== NEFM (Neurofilament medium polypeptide) in Homo sapiens (entries 1 to 211 of 423) ==

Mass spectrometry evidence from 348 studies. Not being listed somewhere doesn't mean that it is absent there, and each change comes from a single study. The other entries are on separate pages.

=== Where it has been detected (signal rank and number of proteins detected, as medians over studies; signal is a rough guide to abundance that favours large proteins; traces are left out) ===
CA1 region of hippocampus | #8 of 5300 (1 study)
entorhinal cortex | #11 of 4800 (1 study)
iPSC-derived neurons | #15 of 6900 (5 studies, 6 to 2000)
brainstem | #15 of 4000 (1 study)
perirhinal cortex | #17 of 4900 (1 study)
induced neurons | #23 of 5900 (5 studies, 11 to 250)
cerebral arteries | #7 of 430 (1 study)
white matter | #16 of 2000 (6 studies, 4 to 20)
sensorimotor cortex | #21 of 3200 (1 study)
substantia nigra | #22 of 3200 (4 studies, 10 to 42)
hippocampus | #24 of 4100 (4 studies, 10 to 34)
dorsolateral prefrontal cortex | #21 of 2800 (1 study)
medulla oblongata | #24 of 2900 (1 study)
cerebral cortex | #30 of 4600 (6 studies, 15 to 610)
iPSC-derived neuronal cells | #40 of 7600 (1 study)
motor cortex | #26 of 3000 (1 study)
midbrain organoids | #32 of 4400 (2 studies, 7 to 58)
iPSC-derived dopaminergic neurons | #50 of 8800 (1 study)
brain parenchyma | #13 of 570 (1 study)
hippocampal graft (Homo sapiens with Mus musculus) | #53 of 7600 (1 study)
occipital cortex | #38 of 3800 (1 study)
head and neck squamous cell carcinoma tumor | #62 of 9200 (1 study)
parietal cortex | #41 of 3700 (1 study)
iPSC-derived neural cells | #66 of 8300 (1 study)
pluripotent stem cell-derived neurons | #48 of 4100 (1 study)
frontal cortex | #45 of 3500 (6 studies, 14 to 850)
prefrontal cortex | #31 of 1600 (3 studies, 21 to 81)
trigeminal ganglion | #38 of 2300 (1 study)
Purkinje cells | #47 of 3400 (1 study)
middle temporal gyrus | #47 of 3200 (1 study)
temporal cortex | #62 of 4800 (2 studies, 35 to 89)
brain capillary | #19 of 390 (1 study)
brain | #60 of 3200 (6 studies, 10 to 310)
Mast97 cells | #100 of 8700 (1 study)
temporal lobe | #73 of 3800 (1 study)
cerebellum | #74 of 3700 (5 studies, 44 to 530)
peripheral nerve | #26 of 450 (1 study)
amygdala | #54 of 1700 (1 study)
SK-N-BE(2) cells (Homo sapiens with Human alphaherpesvirus 3) | #100 of 5600 (1 study)
cortical organoids | #98 of 4800 (5 studies, 37 to 1100)
testis | #66 of 2000 (1 study)
glioblastoma | #98 of 4300 (4 studies, 11 to 490)
sural nerve | #53 of 920 (1 study)
retina | #120 of 4100 (2 studies, 40 to 200)
endometrium | #120 of 4000 (1 study)
spinal cord | #58 of 820 (1 study)
ovary | #98 of 2300 (1 study)
olfactory bulb | #110 of 3000 (2 studies, 82 to 150)
glioblastoma tumor | #120 of 3100 (1 study)
tonsil | #100 of 2200 (1 study)
urinary bladder | #94 of 1600 (1 study)
MO3.13 cells | #92 of 1400 (2 studies, 55 to 130)
placenta | #130 of 2500 (1 study)
iPSC-derived skeletal muscle cells | #91 of 1200 (1 study)
MAST109 cells | #250 of 8700 (1 study)
neuroblastoma cells | #170 of 3800 (1 study)
skeletal muscle organoids | #90 of 920 (1 study)
thyroid | #140 of 2200 (1 study)
anus | #160 of 2600 (1 study)
Merkel cell carcinoma xenograft tumor (Homo sapiens with Mus musculus) | #330 of 11000 (1 study)
chorionic villi | #130 of 1500 (1 study)
BE(2)-C cells | #250 of 5400 (2 studies, 170 to 320)
KCNR cells | #320 of 8700 (1 study)
iPSC-derived cortical neurons | #270 of 5500 (2 studies, 54 to 500)
dentate gyrus | #270 of 4900 (1 study)
meninges | #200 of 2400 (1 study)
D283 Med cells | #470 of 9600 (1 study)
high-grade glioma | #280 of 3500 (2 studies, 39 to 530)
brainstem organoids | #270 of 3000 (1 study)
neural retina | #140 of 810 (1 study)
cerebellar cortex | #180 of 1100 (2 studies, 32 to 330)
decidua | #240 of 1900 (1 study)
iPSC-derived midbrain dopaminergic neurons | #560 of 6800 (2 studies, 200 to 920)
cerebellar white matter | #210 of 890 (1 study)
A-498 cells | #600 of 7400 (1 study)
cortical neurons | #330 of 2200 (1 study)
SH-SY5Y cells | #640 of 7000 (13 studies, middle half 530 to 990)
cerebral organoids | #580 of 5700 (8 studies, middle half 250 to 910)
vestibular schwannoma | #190 of 530 (1 study)
subplate | #250 of 830 (1 study)
SK-N-SH cells (Homo sapiens with Japanese encephalitis virus) | #520 of 3200 (1 study)
HEK293T cells (Homo sapiens with Severe acute respiratory syndrome coronavirus 2) | #670 of 5200 (1 study)
SK-N-SH cells | #530 of 3300 (1 study)
SK-N-BE(2)-C cells | #660 of 4700 (1 study)
C-33 A cells | #370 of 1400 (1 study)
PeTa cells | #610 of 3700 (1 study)
SK-N-SH cells (Homo sapiens with West Nile virus) | #580 of 3200 (1 study)
NB1 cells | #940 of 8300 (2 studies, 160 to 1700)
choroid plexus organoids | #840 of 6300 (1 study)
iPSC-derived neural stem cells (Homo sapiens with Dengue virus) | #420 of 1500 (1 study)
iPSC-derived neural stem cells (Homo sapiens with Zika virus) | #420 of 1500 (1 study)
renal proximal tubular epithelial cells | #990 of 7500 (1 study)
stem cell-derived islets | #780 of 4700 (1 study)
embryoid bodies | #980 of 7200 (1 study)
iPSC-derived neural stem cells | #460 of 1500 (1 study)
MKL-1 cells (Homo sapiens with Merkel cell polyomavirus) | #750 of 3900 (1 study)
renal proximal tubular epithelial cells (Homo sapiens with BK polyomavirus) | #1000 of 7500 (1 study)
neural progenitor cells | #760 of 4000 (6 studies, 280 to 3000)
neurons | #920 of 5800 (1 study)
iPSC-derived myoblasts | #960 of 5700 (1 study)
neural stem cell spheroids | #690 of 2600 (1 study)
LUHMES cells | #930 of 4700 (2 studies, 480 to 1400)
SK-N-SH cells (Homo sapiens with Severe acute respiratory syndrome coronavirus 2) | #940 of 4600 (1 study)
melanoma | #1200 of 7300 (1 study)
cultured cancer cells | #1300 of 8300 (1 study)
iPSC-derived astrocytes (Homo sapiens with JC polyomavirus) | #1200 of 7600 (1 study)
NBL-S cells | #900 of 3900 (1 study)
HEK293T cells | #1000 of 5300 (34 studies, middle half 660 to 1600)
SK-N-BE(2) cells | #1200 of 6600 (2 studies, 150 to 2300)
HEK293 cells | #1300 of 7100 (21 studies, middle half 110 to 2500)
dorsal subventricular zone | #420 of 770 (1 study)
paraganglioma | #900 of 3500 (1 study)
WaGa cells (Homo sapiens with Merkel cell polyomavirus) | #1000 of 4200 (1 study)
pheochromocytoma cells | #970 of 3600 (1 study)
epithelium overlying fibroblastic foci | #810 of 2500 (1 study)
striatum | #480 of 840 (1 study)
dental pulp | #480 of 870 (1 study)
tumor interstitial fluid | #790 of 2200 (1 study)
293T cells (Homo sapiens with Severe acute respiratory syndrome coronavirus 2) | #1500 of 7600 (1 study)
KYSE-270 cells | #1600 of 8300 (1 study)
293T cells | #1500 of 7600 (1 study)
iPSC-derived astrocytes | #1500 of 6800 (3 studies, 590 to 2600)
kidney tubular epithelial cells | #1700 of 9200 (1 study)
HEK293T cells (Homo sapiens with Human immunodeficiency virus 2) | #520 of 820 (1 study)
CHME3 cells | #1100 of 3800 (1 study)
iPSC-derived podocytes | #1100 of 3400 (1 study)
HFFF-TERT fibroblasts (Homo sapiens with Human betaherpesvirus 5) | #1500 of 7000 (2 studies, 1100 to 2000)
pancreatic neuroendocrine neoplasm | #1600 of 7000 (1 study)
fibroblasts (Homo sapiens with human cytomegalovirus) | #1500 of 6600 (1 study)
2-cell embryo | #1500 of 6100 (1 study)
double-positive cells | #1500 of 5800 (1 study)
coronary artery smooth muscle cells | #1200 of 3800 (1 study)
germinal vesicle oocytes | #1500 of 6000 (1 study)
small airway | #1000 of 2600 (1 study)
hCMEC/D3 cells | #1100 of 3200 (1 study)
HFFF-TERT fibroblasts (Homo sapiens with human cytomegalovirus) | #1500 of 5800 (1 study)
A673 cells | #1500 of 5900 (2 studies, 320 to 2700)
kidney tubules | #1400 of 5000 (1 study)
TT cells | #1800 of 8100 (1 study)
telencephalic organoids | #1600 of 5900 (1 study)
HFFF-TERT fibroblasts (Homo sapiens with Vaccinia virus) | #1800 of 6900 (2 studies, 1500 to 2100)
adrenal medulla | #1100 of 2400 (1 study)
medulloblastoma tumor | #2000 of 8300 (1 study)
HFFF-TERT fibroblasts | #1800 of 6900 (2 studies, 1800 to 1900)
blastocyst | #1800 of 5800 (1 study)
anterior lens capsule | #1800 of 5500 (1 study)
neural stem cells | #2200 of 8400 (2 studies, 480 to 3900)
HFFF2 cells | #2000 of 6700 (1 study)
fibroblasts (Homo sapiens with Human betaherpesvirus 5) | #2000 of 6900 (1 study)
K029A cells | #2000 of 6600 (1 study)
proximal tubular epithelial cells | #2000 of 6400 (1 study)
menstrual blood-derived mesenchymal stem cells | #890 of 1300 (1 study)
soleus muscle | #2000 of 5800 (1 study)
iris | #1400 of 2800 (1 study)
stem cell-derived cerebral organoids | #2000 of 5600 (1 study)
teratoma | #1600 of 3400 (1 study)
adipose-derived stem cells | #1500 of 3100 (1 study)
iPSC-derived midbrain progenitor cells | #2300 of 6700 (1 study)
fibroblasts | #2400 of 6800 (1 study)
premotor cortex | #1800 of 3700 (1 study)
craniopharyngioma | #1800 of 3600 (1 study)
adrenal gland | #2300 of 6300 (3 studies, 83 to 2700)
kidney organoids | #1800 of 3500 (1 study)
myotubes | #2100 of 4800 (1 study)
MD55A3 cells | #2700 of 7700 (1 study)
iPSC-derived cardiac cells | #2600 of 6800 (1 study)
A549-ACE2 cells (Homo sapiens with Severe acute respiratory syndrome coronavirus 2) | #2300 of 5200 (1 study)
nasal mucosa | #2000 of 4000 (1 study)
HFFF2 cells (Homo sapiens with Human betaherpesvirus 5) | #2700 of 6800 (1 study)
infrarenal aorta | #1600 of 2300 (1 study)
neuroepithelial stem cells | #1900 of 3200 (1 study)
A549-ACE2 cells | #2400 of 5100 (1 study)
cancer-associated fibroblasts | #2700 of 6400 (1 study)
medulloblastoma | #3000 of 7700 (2 studies, 2000 to 4000)
brain organoids (Homo sapiens with Oropouche virus) | #2500 of 5200 (1 study)
brain microvascular endothelial cells | #2500 of 4900 (1 study)
astrocytes (Homo sapiens with Human immunodeficiency virus 1 with Severe acute respiratory syndrome coronavirus 2) | #2700 of 5600 (1 study)
Huh7 cells (Homo sapiens with Severe acute respiratory syndrome coronavirus 2) | #3200 of 7600 (1 study)
induced pluripotent stem cells | #3200 of 7500 (6 studies, 1400 to 5500)
3D bone model | #2200 of 3300 (1 study)
astrocytes (Homo sapiens with Severe acute respiratory syndrome coronavirus 2) | #2800 of 5600 (1 study)
dermal fibroblasts | #3100 of 6700 (2 studies, 880 to 5400)
lentoid bodies | #3600 of 8700 (1 study)
IMR-32 cells | #2200 of 3200 (1 study)
embryonic stem cells | #3000 of 6000 (2 studies, 2000 to 4000)
NT2 cells | #3100 of 6100 (2 studies, 1500 to 4700)
heart left ventricle | #3000 of 5300 (2 studies, 730 to 5200)
right atrium | #3000 of 5200 (2 studies, 2300 to 3600)
astrocytes | #3100 of 5600 (1 study)
urothelial cells | #3600 of 7500 (1 study)
lung tumor | #3500 of 6800 (2 studies, 3000 to 4100)
skull bone marrow | #2800 of 4300 (1 study)
temporal artery | #2900 of 4200 (1 study)
urothelial cells (Homo sapiens with BK polyomavirus) | #3900 of 7500 (1 study)
SEM cells | #4200 of 8100 (1 study)
THP-1 macrophages | #3900 of 7100 (1 study)
retinal pigment epithelium | #4000 of 7100 (1 study)
Ewing sarcoma xenograft tumors (Homo sapiens with Mus musculus) | #3600 of 5600 (1 study)
skull | #3500 of 5100 (1 study)
THP-1 macrophages (Homo sapiens with Vaccinia virus) | #4200 of 7200 (1 study)
skin fibroblasts | #4000 of 6400 (2 studies, 2400 to 5600)
cardiac organoids | #4200 of 6600 (1 study)
microglia | #4800 of 7200 (1 study)
foreskin fibroblasts | #5400 of 9000 (1 study)
COR-L24 cells | #5300 of 8500 (1 study)
trophectoderm-like cells | #5400 of 8600 (1 study)
breast | #5000 of 7300 (1 study)

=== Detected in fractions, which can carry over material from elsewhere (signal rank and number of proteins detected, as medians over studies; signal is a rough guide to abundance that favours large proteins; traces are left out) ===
brain, sarkosyl-insoluble fraction | #4 of 2500 (1 study)
cerebral cortex, insoluble fraction | #3 of 1200 (1 study)
hippocampus, lysis buffer extract | #7 of 4300 (1 study)
hippocampus, RIPA buffer extract | #7 of 4200 (1 study)